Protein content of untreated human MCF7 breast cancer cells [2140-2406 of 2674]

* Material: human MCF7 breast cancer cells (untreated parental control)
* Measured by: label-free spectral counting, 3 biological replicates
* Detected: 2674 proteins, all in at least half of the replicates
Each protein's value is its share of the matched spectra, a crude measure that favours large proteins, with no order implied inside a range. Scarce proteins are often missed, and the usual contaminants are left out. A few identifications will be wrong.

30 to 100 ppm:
Abl interactor 2 (ABI2) [Q9NYB9]; Acyl-coenzyme A thioesterase 9, mitochondrial (ACOT9) [Q9Y305]; ATPase family gene 2 protein homolog B (AFG2B) [Q9BVQ7]; Mitochondrial inner membrane m-AAA protease component AFG3L2 (AFG3L2) [Q9Y4W6]; Adenylate kinase 4, mitochondrial (AK4) [P27144]; A-kinase anchor protein 13 (AKAP13) [Q12802]; Ankyrin repeat and LEM domain-containing protein 2 (ANKLE2) [Q86XL3]; Ankyrin repeat domain-containing protein 39 (ANKRD39) [Q53RE8]; DCC-interacting protein 13-alpha (APPL1) [Q9UKG1]; AT-rich interactive domain-containing protein 1B (ARID1B) [Q8NFD5]; Protein ARK2N (ARK2N) [Q96B23]; Armadillo repeat-containing protein 6 (ARMC6) [Q6NXE6]; Actin-related protein 2/3 complex subunit 1A (ARPC1A) [Q92747].
Argininosuccinate lyase (ASL) [P04424]; Autophagy-related protein 2 homolog A (ATG2A) [Q2TAZ0]; Ubiquitin-like modifier-activating enzyme ATG7 (ATG7) [O95352]; Calcium-transporting ATPase type 2C member 1 (ATP2C1) [P98194]; ATP synthase F(0) complex subunit f, mitochondrial (ATP5MF) [P56134]; Ataxin-7 (ATXN7) [O15265]; Lipid droplet-regulating VLDL assembly factor AUP1 (AUP1) [Q9Y679]; BCAS3 microtubule associated cell migration factor (BCAS3) [Q9H6U6]; Ribosome biogenesis protein BMS1 homolog (BMS1) [Q14692]; Ester hydrolase C11orf54 (C11orf54) [Q9H0W9]; Uncharacterized protein C6orf47 (C6orf47) [O95873]; Splicing factor C9orf78 (C9orf78) [Q9NZ63]; Caspase activity and apoptosis inhibitor 1 (CAAP1) [Q9H8G2].
Calpain-1 catalytic subunit (CAPN1) [P07384]; Caspase-7 (CASP7) [P55210]; Catalase (CAT) [P04040]; E3 ubiquitin-protein ligase CBL (CBL) [P22681]; Coiled-coil domain-containing protein 85C (CCDC85C) [A6NKD9]; CD276 antigen (CD276) [Q5ZPR3]; CD2 antigen cytoplasmic tail-binding protein 2 (CD2BP2) [O95400]; Leukocyte surface antigen CD47 (CD47) [Q08722]; CD59 glycoprotein (CD59) [P13987]; Cyclin-dependent kinase 13 (CDK13) [Q14004]; Cyclin-dependent kinase 5 (CDK5) [Q00535]; CCAAT/enhancer-binding protein gamma (CEBPG) [P53567]; Centrosomal protein 43 (CEP43) [O95684].
Small ribosomal subunit protein mS37 (CHCHD1) [Q96BP2]; Mitochondrial intermembrane space import and assembly protein 40 (CHCHD4) [Q8N4Q1]; Calcium homeostasis endoplasmic reticulum protein (CHERP) [Q8IWX8]; Charged multivesicular body protein 7 (CHMP7) [Q8WUX9]; UMP-CMP kinase (CMPK1) [P30085]; Cap-specific mRNA (nucleoside-2'-O-)-methyltransferase 1 (CMTR1) [Q8N1G2]; COP9 signalosome complex subunit 5 (COPS5) [Q92905]; Coronin-7 (CORO7) [P57737]; Cyclic AMP-responsive element-binding protein 1 (CREB1) [P16220]; Protein disulfide isomerase CRELD2 (CRELD2) [Q6UXH1]; Lariat debranching enzyme (DBR1) [Q9UK59]; Deoxycytidylate deaminase (DCTD) [P32321]; Dynactin subunit 4 (DCTN4) [Q9UJW0].
Dolichyl-diphosphooligosaccharide--protein glycosyltransferase 48 kDa subunit (DDOST) [P39656]; Dehydrogenase/reductase SDR family member 1 (DHRS1) [Q96LJ7]; ATP-dependent RNA helicase DHX15 (DHX15) [O43143]; DnaJ homolog subfamily C member 13 (DNAJC13) [O75165]; Deoxynucleotidyltransferase terminal-interacting protein 1 (DNTTIP1) [Q9H147]; Dolichol-phosphate mannosyltransferase subunit 1 (DPM1) [O60762]; Protein Dr1 (DR1) [Q01658]; Dual specificity protein phosphatase 3 (DUSP3) [P51452]; Endothelin-converting enzyme 1 (ECE1) [P42892]; Enoyl-CoA delta isomerase 2 (ECI2) [O75521]; Eukaryotic elongation factor 2 kinase (EEF2K) [O00418]; Early estrogen-induced gene 1 protein (EEIG1) [Q5T9C2]; EH domain-containing protein 1 (EHD1) [Q9H4M9].
Probable RNA-binding protein EIF1AD (EIF1AD) [Q8N9N8]; Eukaryotic translation initiation factor 2-alpha kinase 3 (EIF2AK3) [Q9NZJ5]; Eukaryotic translation initiation factor 4E transporter (EIF4ENIF1) [Q9NRA8]; ETS-related transcription factor Elf-1 (ELF1) [P32519]; ER membrane protein complex subunit 1 (EMC1) [Q8N766]; Endonuclease domain-containing 1 protein (ENDOD1) [O94919]; Band 4.1-like protein 5 (EPB41L5) [Q9HCM4]; Epsin-1 (EPN1) [Q9Y6I3]; Persulfide dioxygenase ETHE1, mitochondrial (ETHE1) [O95571]; Exocyst complex component 4 (EXOC4) [Q96A65]; Exosome complex component RRP45 (EXOSC9) [Q06265]; Junctional adhesion molecule A (F11R) [Q9Y624]; Protein FAM8A1 (FAM8A1) [Q9UBU6].
Fanconi anemia group D2 protein (FANCD2) [Q9BXW9]; Farnesyl pyrophosphate synthase (FDPS) [P14324]; Fermitin family homolog 2 (FERMT2) [Q96AC1]; FH1/FH2 domain-containing protein 1 (FHOD1) [Q9Y613]; Formin-binding protein 1-like (FNBP1L) [Q5T0N5]; Forkhead box protein O3 (FOXO3) [O43524]; FYVE and coiled-coil domain-containing protein 1 (FYCO1) [Q9BQS8]; Large ribosomal subunit protein mL64 (GADD45GIP1) [Q8TAE8]; Cyclin-G-associated kinase (GAK) [O14976]; Guanylate-binding protein 2 (GBP2) [P32456]; Guanine nucleotide-binding protein-like 1 (GNL1) [P36915]; Nucleolar GTP-binding protein 2 (GNL2) [Q13823]; Grainyhead-like protein 2 homolog (GRHL2) [Q6ISB3].
Glycogen synthase kinase-3 alpha (GSK3A) [P49840]; Maleylacetoacetate isomerase (GSTZ1) [O43708]; Transcription initiation factor IIE subunit beta (GTF2E2) [P29084]; General transcription factor 3C polypeptide 1 (GTF3C1) [Q12789]; Glycogen [starch] synthase, muscle (GYS1) [P13807]; Hydroxyacyl-coenzyme A dehydrogenase, mitochondrial (HADH) [Q16836]; 5'-deoxynucleotidase HDDC2 (HDDC2) [Q7Z4H3]; Probable helicase with zinc finger domain (HELZ) [P42694]; Signal peptide peptidase (HM13) [Q8TCT9]; Heterogeneous nuclear ribonucleoprotein H3 (HNRNPH3) [P31942]; Hsp70-binding protein 1 (HSPBP1) [Q9NZL4]; Insulin-like growth factor 1 receptor (IGF1R) [P08069]; Immortalization up-regulated protein (IMUP) [Q9GZP8].
Importin-4 (IPO4) [Q8TEX9]; Immunity-related GTPase family Q protein (IRGQ) [Q8WZA9]; IST1 homolog (IST1) [P53990]; Integrin beta-5 (ITGB5) [P18084]; Lysine-specific histone demethylase 1A (KDM1A) [O60341]; Kinesin-like protein KIF2A (KIF2A) [O00139]; Importin subunit alpha-6 (KPNA5) [O15131]; Ragulator complex protein LAMTOR3 (LAMTOR3) [Q9UHA4]; LLGL scribble cell polarity complex component 2 (LLGL2) [Q6P1M3]; LIM and cysteine-rich domains protein 1 (LMCD1) [Q9NZU5]; Endoplasmic reticulum junction formation protein lunapark (LNPK) [Q9C0E8]; Lon protease homolog, mitochondrial (LONP1) [P36776]; U6 snRNA-associated Sm-like protein LSm6 (LSM6) [P62312].
Acyl-protein thioesterase 1 (LYPLA1) [O75608]; Mastermind-like protein 1 (MAML1) [Q92585]; Mannosyl-oligosaccharide 1,2-alpha-mannosidase IA (MAN1A1) [P33908]; Mitogen-activated protein kinase 1 (MAPK1) [P28482]; Mitogen-activated protein kinase 3 (MAPK3) [P27361]; Myc-associated zinc finger protein (MAZ) [P56270]; MTOR-associated protein MEAK7 (MEAK7) [Q6P9B6]; Protein MEMO1 (MEMO1) [Q9Y316]; tRNA (guanine-N(7)-)-methyltransferase (METTL1) [Q9UBP6]; Methyltransferase-like 26 (METTL26) [Q96S19]; Microfibrillar-associated protein 1 (MFAP1) [P55081]; Protein ENL (MLLT1) [Q03111]; Multiple myeloma tumor-associated protein 2 (MMTAG2) [Q9BU76].
Methylmalonyl-CoA mutase, mitochondrial (MMUT) [P22033]; Motile sperm domain-containing protein 2 (MOSPD2) [Q8NHP6]; DNA-3-methyladenine glycosylase (MPG) [P29372]; MRG/MORF4L-binding protein (MRGBP) [Q9NV56]; Large ribosomal subunit protein uL11m (MRPL11) [Q9Y3B7]; Large ribosomal subunit protein uL13m (MRPL13) [Q9BYD1]; Large ribosomal subunit protein mL43 (MRPL43) [Q8N983]; Large ribosomal subunit protein mL62 (MRPL58) [Q14197]; Metallothionein-2 (MT2A) [P02795]; Unconventional myosin-Ic (MYO1C) [O00159]; N-alpha-acetyltransferase 30 (NAA30) [Q147X3]; NEDD8-activating enzyme E1 regulatory subunit (NAE1) [Q13564]; Neutral cholesterol ester hydrolase 1 (NCEH1) [Q6PIU2].
BOS complex subunit NCLN (NCLN) [Q969V3]; NADH dehydrogenase [ubiquinone] 1 alpha subcomplex subunit 8 (NDUFA8) [P51970]; NADH dehydrogenase [ubiquinone] iron-sulfur protein 2, mitochondrial (NDUFS2) [O75306]; NADH dehydrogenase [ubiquinone] iron-sulfur protein 3, mitochondrial (NDUFS3) [O75489]; Adaptin ear-binding coat-associated protein 1 (NECAP1) [Q8NC96]; Nuclear factor 1 C-type (NFIC) [P08651]; Nipped-B-like protein (NIPBL) [Q6KC79]; Neurogenic locus notch homolog protein 1 (NOTCH1) [P46531]; Oxidized purine nucleoside triphosphate hydrolase (NUDT1) [P36639]; Nuclear pore complex protein Nup107 (NUP107) [P57740]; Nuclear pore complex protein Nup155 (NUP155) [O75694]; Nuclear pore complex protein Nup205 (NUP205) [Q92621]; Nuclear pore complex protein Nup98-Nup96 (NUP98) [P52948].
Nuclear transport factor 2 (NUTF2) [P61970]; Origin recognition complex subunit 2 (ORC2) [Q13416]; tRNA N6-adenosine threonylcarbamoyltransferase (OSGEP) [Q9NPF4]; OTU domain-containing protein 4 (OTUD4) [Q01804]; Platelet-activating factor acetylhydrolase IB subunit beta (PAFAH1B1) [P43034]; Serine/threonine-protein kinase PAK 4 (PAK4) [O96013]; Bifunctional 3'-phosphoadenosine 5'-phosphosulfate synthase 2 (PAPSS2) [O95340]; Alpha-parvin (PARVA) [Q9NVD7]; Pre-B-cell leukemia transcription factor 1 (PBX1) [P40424]; Pre-B-cell leukemia transcription factor-interacting protein 1 (PBXIP1) [Q96AQ6]; Propionyl-CoA carboxylase beta chain, mitochondrial (PCCB) [P05166]; Choline-phosphate cytidylyltransferase A (PCYT1A) [P49585]; Pyridoxal kinase (PDXK) [O00764].
Phosphorylated adapter RNA export protein (PHAX) [Q9H814]; Polyhomeotic-like protein 3 (PHC3) [Q8NDX5]; Phospholipase A-2-activating protein (PLAA) [Q9Y263]; Mitochondrial-processing peptidase subunit beta (PMPCB) [O75439]; Probable thioesterase PNKD (PNKD) [Q8N490]; DNA polymerase alpha catalytic subunit (POLA1) [P09884]; DNA-directed RNA polymerase II subunit RPB1 (POLR2A) [P24928]; DNA-directed RNA polymerase II subunit RPB2 (POLR2B) [P30876]; DNA-directed RNA polymerase II subunit RPB3 (POLR2C) [P19387]; Nuclear envelope pore membrane protein POM 121 (POM121) [Q96HA1]; Liprin-alpha-4 (PPFIA4) [O75335]; Serine/threonine-protein phosphatase 2A 65 kDa regulatory subunit A beta isoform (PPP2R1B) [P30154]; Serine/threonine-protein phosphatase 4 regulatory subunit 3A (PPP4R3A) [Q6IN85].
PRA1 family protein 2 (PRAF2) [O60831]; 26S proteasome non-ATPase regulatory subunit 10 (PSMD10) [O75832]; 26S proteasome non-ATPase regulatory subunit 14 (PSMD14) [O00487]; Proteasome assembly chaperone 1 (PSMG1) [O95456]; Serine/threonine-protein phosphatase 2A activator (PTPA) [Q15257]; Receptor-type tyrosine-protein phosphatase F (PTPRF) [P10586]; Pyrroline-5-carboxylate reductase 3 (PYCR3) [Q53H96]; Queuine tRNA-ribosyltransferase catalytic subunit 1 (QTRT1) [Q9BXR0]; E3 ubiquitin-protein ligase RAD18 (RAD18) [Q9NS91]; UV excision repair protein RAD23 homolog A (RAD23A) [P54725]; Retinoic acid-induced protein 1 (RAI1) [Q7Z5J4]; E3 ubiquitin-protein ligase RBX1 (RBX1) [P62877]; Reticulocalbin-1 (RCN1) [Q15293].
DNA-binding protein REPIN1 (REPIN1) [Q9BWE0]; RalBP1-associated Eps domain-containing protein 1 (REPS1) [Q96D71]; DNA-binding protein RFX7 (RFX7) [Q2KHR2]; RING finger protein 214 (RNF214) [Q8ND24]; Large ribosomal subunit protein eL29 (RPL29) [P47914]; Large ribosomal subunit protein eL33 (RPL35A) [P18077]; Small ribosomal subunit protein eS24 (RPS24) [P62847]; Ribosomal protein S6 kinase beta-2 (RPS6KB2) [Q9UBS0]; Small ribosomal subunit protein uS4 (RPS9) [P46781]; Ribosomal RNA processing protein 1 homolog B (RRP1B) [Q14684]; Protein SDA1 homolog (SDAD1) [Q9NVU7]; Syntenin-1 (SDCBP) [O00560]; Protein transport protein Sec23A (SEC23A) [Q15436].
Splicing factor 3B subunit 5 (SF3B5) [Q9BWJ5]; Sideroflexin-3 (SFXN3) [Q9BWM7]; SH3 domain-binding glutamic acid-rich-like protein 3 (SH3BGRL3) [Q9H299]; Endophilin-B2 (SH3GLB2) [Q9NR46]; Nucleotide exchange factor SIL1 (SIL1) [Q9H173]; NAD-dependent protein deacetylase sirtuin-1 (SIRT1) [Q96EB6]; Electrogenic aspartate/glutamate antiporter SLC25A12, mitochondrial (SLC25A12) [O75746]; Equilibrative nucleoside transporter 1 (SLC29A1) [Q99808]; CMP-sialic acid transporter (SLC35A1) [P78382]; Survival motor neuron protein (SMN1) [Q16637]; U2 small nuclear ribonucleoprotein B'' (SNRPB2) [P08579]; Spermatogenesis-associated serine-rich protein 2 (SPATS2) [Q86XZ4]; Serine/arginine-rich splicing factor 10 (SRSF10) [O75494].
Striatin (STRN) [O43815]; Syntaxin-6 (STX6) [O43752]; Surfeit locus protein 4 (SURF4) [O15260]; Switch-associated protein 70 (SWAP70) [Q9UH65]; Symplekin (SYMPK) [Q92797]; Synaptojanin-2-binding protein (SYNJ2BP) [P57105]; Tubulin-specific chaperone C (TBCC) [Q15814]; Transcription elongation regulator 1 (TCERG1) [O14776]; Telomeric repeat-binding factor 2-interacting protein 1 (TERF2IP) [Q9NYB0]; Transcription factor AP-2-alpha (TFAP2A) [P05549]; THO complex subunit 2 (THOC2) [Q8NI27]; Tight junction protein ZO-3 (TJP3) [O95049]; Trinucleotide repeat-containing gene 6A protein (TNRC6A) [Q8NDV7].
Trophoblast glycoprotein (TPBG) [Q13641]; Targeting protein for Xklp2 (TPX2) [Q9ULW0]; Transformer-2 protein homolog beta (TRA2B) [P62995]; Tripartite motif-containing protein 16 (TRIM16) [O95361]; Activating signal cointegrator 1 (TRIP4) [Q15650]; tRNA (adenine(58)-N(1))-methyltransferase non-catalytic subunit TRM6 (TRMT6) [Q9UJA5]; Tuberin (TSC2) [P49815]; Tetraspanin-13 (TSPAN13) [O95857]; Pre-rRNA-processing protein TSR2 homolog (TSR2) [Q969E8]; Tubulin gamma-1 chain (TUBG1) [P23258]; Thioredoxin domain-containing protein 12 (TXNDC12) [O95881]; UDP-N-acetylhexosamine pyrophosphorylase (UAP1) [Q16222]; NEDD8-activating enzyme E1 catalytic subunit (UBA3) [Q8TBC4].
Ubiquitin-conjugating enzyme E2 D3 (UBE2D3) [P61077]; SUMO-conjugating enzyme UBC9 (UBE2I) [P63279]; NEDD8-conjugating enzyme Ubc12 (UBE2M) [P61081]; Ubiquitin-like protein 5 (UBL5) [Q9BZL1]; Ubiquitin-fold modifier-conjugating enzyme 1 (UFC1) [Q9Y3C8]; Protein unc-45 homolog A (UNC45A) [Q9H3U1]; Regulator of nonsense transcripts 3B (UPF3B) [Q9BZI7]; Ubiquitin carboxyl-terminal hydrolase 11 (USP11) [P51784]; U3 small nucleolar RNA-associated protein 18 homolog (UTP18) [Q9Y5J1]; WW domain-containing adapter protein with coiled-coil (WAC) [Q9BTA9]; WD repeat-containing protein 46 (WDR46) [O15213]; Exportin-7 (XPO7) [Q9UIA9]; Splicing factor YJU2 (YJU2) [Q9BW85].
YTH domain-containing protein 1 (YTHDC1) [Q96MU7]; AN1-type zinc finger protein 2B (ZFAND2B) [Q8WV99]; AN1-type zinc finger protein 6 (ZFAND6) [Q6FIF0]; Zinc finger CCCH-type with G patch domain-containing protein (ZGPAT) [Q8N5A5]; Zinc finger protein 148 (ZNF148) [Q9UQR1]; BUB3-interacting and GLEBS motif-containing protein ZNF207 (ZNF207) [O43670]; Zinc finger protein 281 (ZNF281) [Q9Y2X9].